**Mus musculus 1110004F10Rik (Small acidic protein)**

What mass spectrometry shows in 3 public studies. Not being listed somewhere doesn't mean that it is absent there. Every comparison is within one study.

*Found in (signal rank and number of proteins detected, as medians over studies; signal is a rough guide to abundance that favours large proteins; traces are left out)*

  Hepa 1-6 cells  #440 of 4500 (1 study)
  striatum  #3400 of 7800 (1 study)
  intestine  #3100 of 4500 (1 study)